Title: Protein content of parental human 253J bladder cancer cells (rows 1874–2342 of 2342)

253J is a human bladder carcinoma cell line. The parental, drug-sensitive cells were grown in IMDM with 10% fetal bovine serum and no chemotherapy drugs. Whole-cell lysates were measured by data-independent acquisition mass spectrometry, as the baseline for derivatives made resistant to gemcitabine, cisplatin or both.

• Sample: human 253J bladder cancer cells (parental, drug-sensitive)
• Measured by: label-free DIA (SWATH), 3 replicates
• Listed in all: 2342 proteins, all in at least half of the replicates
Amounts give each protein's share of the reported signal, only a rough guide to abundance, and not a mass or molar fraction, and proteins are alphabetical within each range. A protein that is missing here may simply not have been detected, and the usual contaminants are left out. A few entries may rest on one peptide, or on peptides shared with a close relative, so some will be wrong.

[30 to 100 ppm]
Gene name	Accession	Name
A2ML1	A8K2U0	Alpha-2-macroglobulin-like protein 1
AAK1	Q2M2I8	AP2-associated protein kinase 1
AAMP	Q13685	Angio-associated migratory cell protein
ABCF1	Q8NE71	ATP-binding cassette sub-family F member 1
ABHD10	Q9NUJ1	Palmitoyl-protein thioesterase ABHD10, mitochondrial
ACAA2	P42765	3-ketoacyl-CoA thiolase, mitochondrial
ACSL1	P33121	Long-chain-fatty-acid--CoA ligase 1
ACSS1	Q9NUB1	Acetyl-coenzyme A synthetase 2-like, mitochondrial
ACY1	Q03154	Aminoacylase-1
ADAR	P55265	Double-stranded RNA-specific adenosine deaminase
ADISSP	Q9GZN8	Adipose-secreted signaling protein
ADK	P55263	Adenosine kinase
ADNP	Q9H2P0	Activity-dependent neuroprotector homeobox protein
ADPRS	Q9NX46	ADP-ribosylhydrolase ARH3
ADSL	P30566	Adenylosuccinate lyase
AFAP1L2	Q8N4X5	Actin filament-associated protein 1-like 2
AGL	P35573	Glycogen debranching enzyme
AGRN	O00468	Agrin
AHNAK2	Q8IVF2	Protein AHNAK2
AIP	O00170	AH receptor-interacting protein
AKAP12	Q02952	A-kinase anchor protein 12
ALAD	P13716	Delta-aminolevulinic acid dehydratase
ALDH2	P05091	Aldehyde dehydrogenase, mitochondrial
ALDH4A1	P30038	Delta-1-pyrroline-5-carboxylate dehydrogenase, mitochondrial
ANKFY1	Q9P2R3	Rabankyrin-5
AP2B1	P63010	AP-2 complex subunit beta
APBB1IP	Q7Z5R6	Amyloid beta A4 precursor protein-binding family B member 1-interacting protein
APPL1	Q9UKG1	DCC-interacting protein 13-alpha
ARFGAP2	Q8N6H7	ADP-ribosylation factor GTPase-activating protein 2
ARHGEF2	Q92974	Rho guanine nucleotide exchange factor 2
ASCC2	Q9H1I8	Activating signal cointegrator 1 complex subunit 2
ASMTL	O95671	Probable bifunctional dTTP/UTP pyrophosphatase/methyltransferase protein
ASPSCR1	Q9BZE9	Tether containing UBX domain for GLUT4
ATG3	Q9NT62	Ubiquitin-like-conjugating enzyme ATG3
ATL3	Q6DD88	Atlastin-3
ATP5F1C	P36542	ATP synthase F(1) complex subunit gamma, mitochondrial
ATP6V1E1	P36543	V-type proton ATPase subunit E 1
B4GALT1	P15291	Beta-1,4-galactosyltransferase 1
BACC1	Q8IXM2	BPTF-associated chromatin complex component 1
BAG2	O95816	BAG family molecular chaperone regulator 2
BAIAP2L1	Q9UHR4	BAR/IMD domain-containing adapter protein 2-like 1
BCL2L13	Q9BXK5	Bcl-2-like protein 13
BDH2	Q9BUT1	Dehydrogenase/reductase SDR family member 6
BIN1	O00499	Myc box-dependent-interacting protein 1
CAB39	Q9Y376	Calcium-binding protein 39
CACNA2D1	P54289	Voltage-dependent calcium channel subunit alpha-2/delta-1
CALD1	Q05682	Caldesmon
CAPN1	P07384	Calpain-1 catalytic subunit
CASK	O14936	Peripheral plasma membrane protein CASK
CAT	P04040	Catalase
CBFB	Q13951	Core-binding factor subunit beta
CCAR1	Q8IX12	Cell division cycle and apoptosis regulator protein 1
CCDC22	O60826	Coiled-coil domain-containing protein 22
CD99L2	Q8TCZ2	CD99 antigen-like protein 2
CDC42BPB	Q9Y5S2	Serine/threonine-protein kinase MRCK beta
CDC5L	Q99459	Cell division cycle 5-like protein
CDCP1	Q9H5V8	CUB domain-containing protein 1
CDK6	Q00534	Cyclin-dependent kinase 6
CDK9	P50750	Cyclin-dependent kinase 9
CEACAM5	P06731	Cell adhesion molecule CEACAM5
CEACAM8	P31997	Cell adhesion molecule CEACAM8
CEBPZ	Q03701	CCAAT/enhancer-binding protein zeta
CHAMP1	Q96JM3	Chromosome alignment-maintaining phosphoprotein 1
CIT	O14578	Citron Rho-interacting kinase
CKAP5	Q14008	Cytoskeleton-associated protein 5
CMAS	Q8NFW8	N-acylneuraminate cytidylyltransferase
CNOT1	A5YKK6	CCR4-NOT transcription complex subunit 1
CNP	P09543	2',3'-cyclic-nucleotide 3'-phosphodiesterase
CNPY3	Q9BT09	Protein canopy homolog 3
COA6	Q5JTJ3	Cytochrome c oxidase assembly factor 6 homolog
COIL	P38432	Coilin
COL12A1	Q99715	Collagen alpha-1(XII) chain
COMMD3	Q9UBI1	COMM domain-containing protein 3
COPG2	Q9UBF2	Coatomer subunit gamma-2
COPS2	P61201	COP9 signalosome complex subunit 2
COPS5	Q92905	COP9 signalosome complex subunit 5
CORO7	P57737	Coronin-7
CPSF2	Q9P2I0	Cleavage and polyadenylation specificity factor subunit 2
CPSF3	Q9UKF6	Cleavage and polyadenylation specificity factor subunit 3
CSNK1D	P48730	Casein kinase I isoform delta
CSTF1	Q05048	Cleavage stimulation factor subunit 1
CTBP1	Q13363	C-terminal-binding protein 1
CTBP2	P56545	C-terminal-binding protein 2
CTNNBL1	Q8WYA6	Beta-catenin-like protein 1
CUL4A	Q13619	Cullin-4A
CUL5	Q93034	Cullin-5
CUSTOS	Q96C57	Protein CUSTOS
CYB5A	P00167	Cytochrome b5
CYBB	P04839	NADPH oxidase 2
CYFIP1	Q7L576	Cytoplasmic FMR1-interacting protein 1
CYRIA	Q9H0Q0	CYFIP-related Rac1 interactor A
DAG1	Q14118	Dystroglycan 1
DCK	P27707	Deoxycytidine kinase
DCPS	Q96C86	m7GpppX diphosphatase
DCTN4	Q9UJW0	Dynactin subunit 4
DCXR	Q7Z4W1	L-xylulose reductase
DDX54	Q8TDD1	ATP-dependent RNA helicase DDX54
DEGS1	O15121	Sphingolipid delta(4)-desaturase DES1
DGLUCY	Q7Z3D6	D-glutamate cyclase, mitochondrial
DHX36	Q9H2U1	ATP-dependent DNA/RNA helicase DHX36
DIAPH1	O60610	Protein diaphanous homolog 1
DIS3	Q9Y2L1	Exosome complex exonuclease RRP44
DLAT	P10515	Dihydrolipoyllysine-residue acetyltransferase component of pyruvate dehydrogenase complex, mitochondrial
DNAJB1	P25685	DnaJ homolog subfamily B member 1
DNAJC9	Q8WXX5	DnaJ homolog subfamily C member 9
DNM2	P50570	Dynamin-2
DNPEP	Q9ULA0	Aspartyl aminopeptidase
DPP3	Q9NY33	Dipeptidyl peptidase 3
DSP	P15924	Desmoplakin
DYNC1LI1	Q9Y6G9	Cytoplasmic dynein 1 light intermediate chain 1
DYNLT3	P51808	Dynein light chain Tctex-type 3
ECPAS	Q5VYK3	Proteasome adapter and scaffold protein ECM29
EDC4	Q6P2E9	Enhancer of mRNA-decapping protein 4
EFHD2	Q96C19	EF-hand domain-containing protein D2
EHD2	Q9NZN4	EH domain-containing protein 2
EIF2A	Q9BY44	Eukaryotic translation initiation factor 2A
EIF2B1	Q14232	Translation initiation factor eIF2B subunit alpha
EIF3M	Q7L2H7	Eukaryotic translation initiation factor 3 subunit M
EIF4G2	P78344	Eukaryotic translation initiation factor 4 gamma 2
EIPR1	Q53HC9	EARP and GARP complex-interacting protein 1
ELMO3	Q96BJ8	Engulfment and cell motility protein 3
ELP1	O95163	Elongator complex protein 1
EMC1	Q8N766	ER membrane protein complex subunit 1
EMILIN2	Q9BXX0	EMILIN-2
EML3	Q32P44	Echinoderm microtubule-associated protein-like 3
ENSA	O43768	Alpha-endosulfine
ERC1	Q8IUD2	ELKS/Rab6-interacting/CAST family member 1
EXOSC4	Q9NPD3	Exosome complex component RRP41
FAHD2A	Q96GK7	Oxaloacetate tautomerase FAHD2A, mitochondrial
FAM114A1	Q8IWE2	Protein NOXP20
FAM120A	Q9NZB2	Constitutive coactivator of PPAR-gamma-like protein 1
FAM91A1	Q658Y4	Protein FAM91A1
FBXO22	Q8NEZ5	F-box only protein 22
FDFT1	P37268	Squalene synthase
FECH	P22830	Ferrochelatase, mitochondrial
FLII	Q13045	Protein flightless-1 homolog
FLOT1	O75955	Flotillin-1
FLOT2	Q14254	Flotillin-2
FN1	P02751	Fibronectin
FOXK1	P85037	Forkhead box protein K1
FTO	Q9C0B1	Alpha-ketoglutarate-dependent dioxygenase FTO
GAA	P10253	Lysosomal alpha-glucosidase
GABPA	Q06546	GA-binding protein alpha chain
GALT	P07902	Galactose-1-phosphate uridylyltransferase
GAR1	Q9NY12	H/ACA ribonucleoprotein complex subunit 1
GATAD2B	Q8WXI9	Transcriptional repressor p66-beta
GATD1	Q8NB37	Glutamine amidotransferase-like class 1 domain-containing protein 1
GBF1	Q92538	Golgi-specific brefeldin A-resistance guanine nucleotide exchange factor 1
GCLC	P48506	Glutamate--cysteine ligase catalytic subunit
GDI1	P31150	Rab GDP dissociation inhibitor alpha
GEMIN4	P57678	Gem-associated protein 4
GLRX	P35754	Glutaredoxin-1
GLRX5	Q86SX6	Glutaredoxin-related protein 5, mitochondrial
GMDS	O60547	GDP-mannose 4,6 dehydratase
GNE	Q9Y223	Bifunctional UDP-N-acetylglucosamine 2-epimerase/N-acetylmannosamine kinase
GNL3	Q9BVP2	Guanine nucleotide-binding protein-like 3
GOLGB1	Q14789	Golgin subfamily B member 1
GPD1L	Q8N335	Glycerol-3-phosphate dehydrogenase 1-like protein
GRIPAP1	Q4V328	GRIP1-associated protein 1
GSDMD	P57764	Gasdermin-D
GSDME	O60443	Gasdermin-E
GSN	P06396	Gelsolin
GTF2B	Q00403	Transcription initiation factor IIB
GUCY1B1	Q02153	Guanylate cyclase soluble subunit beta-1
H1-10	Q92522	Histone H1.10
HDHD2	Q9H0R4	Haloacid dehalogenase-like hydrolase domain-containing protein 2
HEXA	P06865	Beta-hexosaminidase subunit alpha
HIBCH	Q6NVY1	3-hydroxyisobutyryl-CoA hydrolase, mitochondrial
HMG20A	Q9NP66	High mobility group protein 20A
IDH3A	P50213	Isocitrate dehydrogenase [NAD] subunit alpha, mitochondrial
IDH3G	P51553	Isocitrate dehydrogenase [NAD] subunit gamma, mitochondrial
IDI1	Q13907	Isopentenyl-diphosphate Delta-isomerase 1
IFI16	Q16666	Gamma-interferon-inducible protein 16
IFIT1	P09914	Antiviral innate immune response effector IFIT1
IFIT3	O14879	Interferon-induced protein with tetratricopeptide repeats 3
IGFBP7	Q16270	Insulin-like growth factor-binding protein 7
IMMT	Q16891	MICOS complex subunit MIC60
INF2	Q27J81	Inverted formin-2
IPO7	O95373	Importin-7
IRAG1	Q9Y6F6	Inositol 1,4,5-triphosphate receptor associated 1
IRF2BP2	Q7Z5L9	Interferon regulatory factor 2-binding protein 2
ITGA6	P23229	Integrin alpha-6
KANK2	Q63ZY3	KN motif and ankyrin repeat domain-containing protein 2
KCTD12	Q96CX2	BTB/POZ domain-containing protein KCTD12
KDM1A	O60341	Lysine-specific histone demethylase 1A
KEAP1	Q14145	Kelch-like ECH-associated protein 1
KIFBP	Q96EK5	KIF-binding protein
KLC1	Q07866	Kinesin light chain 1
KPNA1	P52294	Importin subunit alpha-5
KRT18	P05783	Keratin, type I cytoskeletal 18
KYNU	Q16719	Kynureninase
LAMA2	P24043	Laminin subunit alpha-2
LAMB2	P55268	Laminin subunit beta-2
LANCL2	Q9NS86	LanC-like protein 2
LAS1L	Q9Y4W2	Ribosomal biogenesis protein LAS1L
LEMD2	Q8NC56	LEM domain-containing protein 2
LOXL2	Q9Y4K0	Lysyl oxidase homolog 2
LPCAT3	Q6P1A2	Lysophospholipid acyltransferase 5
LPXN	O60711	Leupaxin
LRBA	P50851	Lipopolysaccharide-responsive and beige-like anchor protein
LRCH3	Q96II8	DISP complex protein LRCH3
LZTFL1	Q9NQ48	Leucine zipper transcription factor-like protein 1
MAP1S	Q66K74	Microtubule-associated protein 1S
MAP2K3	P46734	Dual specificity mitogen-activated protein kinase kinase 3
MAPK14	Q16539	Mitogen-activated protein kinase 14
MAST4	O15021	Microtubule-associated serine/threonine-protein kinase 4
MCRIP1	C9JLW8	Mapk-regulated corepressor-interacting protein 1
MCTS1	Q9ULC4	Malignant T-cell-amplified sequence 1
MDK	P21741	Midkine
MED4	Q9NPJ6	Mediator of RNA polymerase II transcription subunit 4
MEMO1	Q9Y316	Protein MEMO1
MEPCE	Q7L2J0	7SK snRNA methylphosphate capping enzyme
MESD	Q14696	LRP chaperone MESD
METAP1	P53582	Methionine aminopeptidase 1
METTL13	Q8N6R0	eEF1A lysine and N-terminal methyltransferase
METTL3	Q86U44	N(6)-adenosine-methyltransferase catalytic subunit METTL3
MIA3	Q5JRA6	Transport and Golgi organization protein 1 homolog
MIEN1	Q9BRT3	Migration and invasion enhancer 1
MMP24OS	A0A0U1RRL7	Protein MMP24OS
MPHOSPH8	Q99549	M-phase phosphoprotein 8
MPI	P34949	Mannose-6-phosphate isomerase
MRE11	P49959	Double-strand break repair protein MRE11
MRPL11	Q9Y3B7	Large ribosomal subunit protein uL11m
MRPL13	Q9BYD1	Large ribosomal subunit protein uL13m
MRPL40	Q9NQ50	Large ribosomal subunit protein mL40
MRPL58	Q14197	Large ribosomal subunit protein mL62
MRPS23	Q9Y3D9	Small ribosomal subunit protein mS23
MRPS28	Q9Y2Q9	Small ribosomal subunit protein bS1m
MRPS31	Q92665	Small ribosomal subunit protein mS31
MTMR14	Q8NCE2	Phosphatidylinositol-3,5-bisphosphate 3-phosphatase MTMR14
MTOR	P42345	Serine/threonine-protein kinase mTOR
MVB12A	Q96EY5	Multivesicular body subunit 12A
MVK	Q03426	Mevalonate kinase
MYH14	Q7Z406	Myosin-14
MYO6	Q9UM54	Unconventional myosin-VI
NAP1L4	Q99733	Nucleosome assembly protein 1-like 4
NDUFA2	O43678	NADH dehydrogenase [ubiquinone] 1 alpha subcomplex subunit 2
NDUFA5	Q16718	NADH dehydrogenase [ubiquinone] 1 alpha subcomplex subunit 5
NDUFS4	O43181	NADH dehydrogenase [ubiquinone] iron-sulfur protein 4, mitochondrial
NDUFS6	O75380	NADH dehydrogenase [ubiquinone] iron-sulfur protein 6, mitochondrial
NECAP1	Q8NC96	Adaptin ear-binding coat-associated protein 1
NELFA	Q9H3P2	Negative elongation factor A
NFKB1	P19838	Nuclear factor NF-kappa-B p105 subunit
NMD3	Q96D46	60S ribosomal export protein NMD3
NOC2L	Q9Y3T9	Nucleolar complex protein 2 homolog
NQO2	P16083	Ribosyldihydronicotinamide dehydrogenase [quinone]
NRBP1	Q9UHY1	Nuclear receptor-binding protein
NUBP1	P53384	Cytosolic Fe-S cluster assembly factor NUBP1
NUDT19	A8MXV4	Acyl-coenzyme A diphosphatase NUDT19
NUMA1	Q14980	Nuclear mitotic apparatus protein 1
NUP133	Q8WUM0	Nuclear pore complex protein Nup133
NUP160	Q12769	Nuclear pore complex protein Nup160
NXF1	Q9UBU9	Nuclear RNA export factor 1
OCIAD2	Q56VL3	OCIA domain-containing protein 2
OCLN	Q16625	Occludin
OGA	O60502	Protein O-GlcNAcase
OGDH	Q02218	2-oxoglutarate dehydrogenase complex component E1
OGFR	Q9NZT2	Opioid growth factor receptor
OGT	O15294	UDP-N-acetylglucosamine--peptide N-acetylglucosaminyltransferase 110 kDa subunit
OPA1	O60313	Dynamin-like GTPase OPA1, mitochondrial
OTUB1	Q96FW1	Ubiquitin thioesterase OTUB1
OVCA2	Q8WZ82	Esterase OVCA2
P4HA1	P13674	Prolyl 4-hydroxylase subunit alpha-1
P4HA2	O15460	Prolyl 4-hydroxylase subunit alpha-2
PADI3	Q9ULW8	Protein-arginine deiminase type-3
PAPSS2	O95340	Bifunctional 3'-phosphoadenosine 5'-phosphosulfate synthase 2
PCBD2	Q9H0N5	Pterin-4-alpha-carbinolamine dehydratase 2
PCK2	Q16822	Phosphoenolpyruvate carboxykinase [GTP], mitochondrial
PCMT1	P22061	Protein-L-isoaspartate(D-aspartate) O-methyltransferase
PCYOX1	Q9UHG3	Prenylcysteine oxidase 1
PDE12	Q6L8Q7	2',5'-phosphodiesterase 12
PDE6D	O43924	Retinal rod rhodopsin-sensitive cGMP 3',5'-cyclic phosphodiesterase subunit delta
PDIA5	Q14554	Protein disulfide-isomerase A5
PDLIM1	O00151	PDZ and LIM domain protein 1
PFKL	P17858	ATP-dependent 6-phosphofructokinase, liver type
PGM1	P36871	Phosphoglucomutase-1
PGM2	Q96G03	Phosphopentomutase
PHLDB1	Q86UU1	Pleckstrin homology-like domain family B member 1
PIGT	Q969N2	GPI-anchor transamidase component PIGT
PIH1D1	Q9NWS0	PIH1 domain-containing protein 1
PIK3C3	Q8NEB9	Phosphatidylinositol 3-kinase catalytic subunit type 3
PIN1	Q13526	Peptidyl-prolyl cis-trans isomerase NIMA-interacting 1
PKN2	Q16513	Serine/threonine-protein kinase N2
PLAUR	Q03405	Urokinase plasminogen activator surface receptor
PLCB3	Q01970	1-phosphatidylinositol 4,5-bisphosphate phosphodiesterase beta-3
PLD3	Q8IV08	5'-3' exonuclease PLD3
PLPBP	O94903	Pyridoxal phosphate homeostasis protein
PLXNB2	O15031	Plexin-B2
POLDIP2	Q9Y2S7	Polymerase delta-interacting protein 2
POLR1C	O15160	DNA-directed RNA polymerases I and III subunit RPAC1
POLR2B	P30876	DNA-directed RNA polymerase II subunit RPB2
POLR2C	P19387	DNA-directed RNA polymerase II subunit RPB3
POLR2G	P62487	DNA-directed RNA polymerase II subunit RPB7
PPAT	Q06203	Amidophosphoribosyltransferase
PPCS	Q9HAB8	Phosphopantothenate--cysteine ligase
PPP1R13L	Q8WUF5	RelA-associated inhibitor
PPP1R8	Q12972	Nuclear inhibitor of protein phosphatase 1
PRKAA1	Q13131	5'-AMP-activated protein kinase catalytic subunit alpha-1
PRKAR1A	P10644	cAMP-dependent protein kinase type I-alpha regulatory subunit
PRKAR2A	P13861	cAMP-dependent protein kinase type II-alpha regulatory subunit
PRKRA	O75569	Interferon-inducible double-stranded RNA-dependent protein kinase activator A
PRMT5	O14744	Protein arginine N-methyltransferase 5
PRPSAP1	Q14558	Phosphoribosyl pyrophosphate synthase-associated protein 1
PRRC2A	P48634	Protein PRRC2A
PSIP1	O75475	PC4 and SFRS1-interacting protein
PSME3	P61289	Proteasome activator complex subunit 3
PSME3IP1	Q9GZU8	PSME3-interacting protein
PSMF1	Q92530	Proteasome inhibitor PI31 subunit
PSMG1	O95456	Proteasome assembly chaperone 1
PTGR1	Q14914	Prostaglandin reductase 1
PTK2	Q05397	Focal adhesion kinase 1
PTPN23	Q9H3S7	Tyrosine-protein phosphatase non-receptor type 23
PTPRF	P10586	Receptor-type tyrosine-protein phosphatase F
PTPRJ	Q12913	Receptor-type tyrosine-protein phosphatase eta
PURA	Q00577	Transcriptional activator protein Pur-alpha
PYCARD	Q9ULZ3	Apoptosis-associated speck-like protein containing a CARD
PYM1	Q9BRP8	Partner of Y14 and mago
QSOX1	O00391	Sulfhydryl oxidase 1
RAB21	Q9UL25	Ras-related protein Rab-21
RABGGTA	Q92696	Geranylgeranyl transferase type-2 subunit alpha
RAD21	O60216	Double-strand-break repair protein rad21 homolog
RAD50	Q92878	DNA repair protein RAD50
RAI14	Q9P0K7	Ankycorbin
RALB	P11234	Ras-related protein Ral-B
RANBP2	P49792	E3 SUMO-protein ligase RanBP2
RBPMS	Q93062	RNA-binding protein with multiple splicing
REPS1	Q96D71	RalBP1-associated Eps domain-containing protein 1
REXO2	Q9Y3B8	Oligoribonuclease, mitochondrial
RFC3	P40938	Replication factor C subunit 3
RIC8A	Q9NPQ8	Chaperone Ric-8A
RIDA	P52758	2-iminobutanoate/2-iminopropanoate deaminase
RIGI	O95786	Antiviral innate immune response receptor RIG-I
RIN1	Q13671	Ras and Rab interactor 1
RNASEL	Q05823	2-5A-dependent ribonuclease
RNF213	Q63HN8	E3 ubiquitin-protein ligase RNF213
RNF31	Q96EP0	E3 ubiquitin-protein ligase RNF31
RPA2	P15927	Replication protein A 32 kDa subunit
RPE	Q96AT9	Ribulose-phosphate 3-epimerase
RPRD2	Q5VT52	Regulation of nuclear pre-mRNA domain-containing protein 2
RPS21	P63220	Small ribosomal subunit protein eS21
RPS27L	Q71UM5	Ribosomal protein eS27-like
RRM1	P23921	Ribonucleoside-diphosphate reductase large subunit
RRP15	Q9Y3B9	RRP15-like protein
RRP1B	Q14684	Ribosomal RNA processing protein 1 homolog B
RTF1	Q92541	RNA polymerase-associated protein RTF1 homolog
RUFY1	Q96T51	RUN and FYVE domain-containing protein 1
RWDD1	Q9H446	RWD domain-containing protein 1
SAE1	Q9UBE0	SUMO-activating enzyme subunit 1
SAMHD1	Q9Y3Z3	Deoxynucleoside triphosphate triphosphohydrolase SAMHD1
SART1	O43290	U4/U6.U5 tri-snRNP-associated protein 1
SCIN	Q9Y6U3	Scinderin
SCRIB	Q14160	Protein scribble homolog
SDHA	P31040	Succinate dehydrogenase [ubiquinone] flavoprotein subunit, mitochondrial
SEH1L	Q96EE3	Nucleoporin SEH1
SELENOF	O60613	Selenoprotein F
SEMA4B	Q9NPR2	Semaphorin-4B
SEPTIN10	Q9P0V9	Septin-10
SEPTIN11	Q9NVA2	Septin-11
SEPTIN7	Q16181	Septin-7
SEPTIN8	Q92599	Septin-8
SERPINB1	P30740	Leukocyte elastase inhibitor
SERPINB6	P35237	Serpin B6
SERPINB8	P50452	Serpin B8
SET	Q01105	Protein SET
SF3B6	Q9Y3B4	Splicing factor 3B subunit 6
SH3GLB2	Q9NR46	Endophilin-B2
SHPK	Q9UHJ6	Sedoheptulokinase
SIRT5	Q9NXA8	NAD-dependent protein deacylase sirtuin-5, mitochondrial
SKIC3	Q6PGP7	Superkiller complex protein 3
SLC12A2	P55011	Solute carrier family 12 member 2
SLC25A24	Q6NUK1	Mitochondrial adenyl nucleotide antiporter SLC25A24
SLK	Q9H2G2	STE20-like serine/threonine-protein kinase
SMARCA4	P51532	SWI/SNF-related matrix-associated actin-dependent regulator of chromatin subfamily A member 4
SMARCC1	Q92922	SWI/SNF complex subunit SMARCC1
SMC1A	Q14683	Structural maintenance of chromosomes protein 1A
SMC3	Q9UQE7	Structural maintenance of chromosomes protein 3
SMC4	Q9NTJ3	Structural maintenance of chromosomes protein 4
SNW1	Q13573	SNW domain-containing protein 1
SNX27	Q96L92	Sorting nexin-27
SNX4	O95219	Sorting nexin-4
SP1	P08047	Transcription factor Sp1
SPINT2	O43291	Kunitz-type protease inhibitor 2
SPTLC2	O15270	Serine palmitoyltransferase 2
SRA1	Q9HD15	Steroid receptor RNA activator 1
SSNA1	O43805	Microtubule nucleation factor SSNA1
SSRP1	Q08945	FACT complex subunit SSRP1
STAT6	P42226	Signal transducer and activator of transcription 6
STRN	O43815	Striatin
STRN3	Q13033	Striatin-3
SVIL	O95425	Supervillin
SWAP70	Q9UH65	Switch-associated protein 70
SYAP1	Q96A49	Synapse-associated protein 1
SYNM	O15061	Synemin
TACC1	O75410	Transforming acidic coiled-coil-containing protein 1
TBCD	Q9BTW9	Tubulin-specific chaperone D
TCOF1	Q13428	Treacle protein
TFCP2	Q12800	Alpha-globin transcription factor CP2
THBS1	P07996	Thrombospondin-1
THOC2	Q8NI27	THO complex subunit 2
TIA1	P31483	Cytotoxic granule associated RNA binding protein TIA1
TIMM44	O43615	Mitochondrial import inner membrane translocase subunit TIM44
TKFC	Q3LXA3	Triokinase/FMN cyclase
TLN2	Q9Y4G6	Talin-2
TMED7	Q9Y3B3	Transmembrane emp24 domain-containing protein 7
TNPO2	O14787	Transportin-2
TNS1	Q9HBL0	Tensin-1
TNS3	Q68CZ2	Tensin-3
TNXB	P22105	Tenascin-X
TOM1	O60784	Target of Myb1 membrane trafficking protein
TPP2	P29144	Tripeptidyl-peptidase 2
TRIM16	O95361	Tripartite motif-containing protein 16
TRIM21	P19474	E3 ubiquitin-protein ligase TRIM21
TRIM56	Q9BRZ2	E3 ubiquitin-protein ligase TRIM56
TRMT10C	Q7L0Y3	tRNA methyltransferase 10 homolog C
TRNT1	Q96Q11	CCA tRNA nucleotidyltransferase 1, mitochondrial
TTC9C	Q8N5M4	Tetratricopeptide repeat protein 9C
TUBB8	Q3ZCM7	Tubulin beta-8 chain
TUBGCP2	Q9BSJ2	Gamma-tubulin complex component 2
TYMP	P19971	Thymidine phosphorylase
UBA7	P41226	Ubiquitin-like modifier-activating enzyme 7
UBAP2	Q5T6F2	Ubiquitin-associated protein 2
UBE2C	O00762	Ubiquitin-conjugating enzyme E2 C
UBE4A	Q14139	Ubiquitin conjugation factor E4 A
UBXN1	Q04323	UBX domain-containing protein 1
UMPS	P11172	Uridine 5'-monophosphate synthase
UQCRC2	P22695	Cytochrome b-c1 complex subunit 2, mitochondrial
USP19	O94966	Ubiquitin carboxyl-terminal hydrolase 19
USP39	Q53GS9	Ubiquitin carboxyl-terminal hydrolase 39
USP8	P40818	Ubiquitin carboxyl-terminal hydrolase 8
USP9X	Q93008	Ubiquitin carboxyl-terminal hydrolase 9X
UTRN	P46939	Utrophin
VAV2	P52735	Guanine nucleotide exchange factor VAV2
VCPIP1	Q96JH7	Deubiquitinating protein VCPIP1
VPS13C	Q709C8	Intermembrane lipid transfer protein VPS13C
VPS16	Q9H269	Vacuolar protein sorting-associated protein 16 homolog
VPS26B	Q4G0F5	Vacuolar protein sorting-associated protein 26B
VPS26C	O14972	Vacuolar protein sorting-associated protein 26C
VPS29	Q9UBQ0	Vacuolar protein sorting-associated protein 29
VPS51	Q9UID3	Vacuolar protein sorting-associated protein 51 homolog
VRK1	Q99986	Serine/threonine-protein kinase VRK1
WDR5	P61964	WD repeat-containing protein 5
XPO1	O14980	Exportin-1
XPO5	Q9HAV4	Exportin-5
XPO7	Q9UIA9	Exportin-7
XRCC1	P18887	DNA repair protein XRCC1
YTHDF3	Q7Z739	YTH domain-containing family protein 3
ZFPL1	O95159	Zinc finger protein-like 1
ZNRD2	O60232	Protein ZNRD2

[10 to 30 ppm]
Gene name	Accession	Description
AARS2	Q5JTZ9	Alanine--tRNA ligase, mitochondrial
ACTA1	P68133	Actin, alpha skeletal muscle
ALDOC	P09972	Fructose-bisphosphate aldolase C
CEP170	Q5SW79	Centrosomal protein of 170 kDa
CPNE2	Q96FN4	Copine-2
CSNK2A2	P19784	Casein kinase II subunit alpha'
DTX3L	Q8TDB6	E3 ubiquitin-protein ligase DTX3L
EIF2S3	P41091	Eukaryotic translation initiation factor 2 subunit 3
EXOC3	O60645	Exocyst complex component 3
GMFB	P60983	Glia maturation factor beta
LUZP1	Q86V48	Leucine zipper protein 1
MPDZ	O75970	Multiple PDZ domain protein
MYH11	P35749	Myosin-11
NUP107	P57740	Nuclear pore complex protein Nup107
OSBPL9	Q96SU4	Oxysterol-binding protein-related protein 9
RBM4B	Q9BQ04	RNA-binding protein 4B
SUMF1	Q8NBK3	Formylglycine-generating enzyme
TXNIP	Q9H3M7	Thioredoxin-interacting protein
USP47	Q96K76	Ubiquitin carboxyl-terminal hydrolase 47
VPS28	Q9UK41	Vacuolar protein sorting-associated protein 28 homolog
YTHDC1	Q96MU7	YTH domain-containing protein 1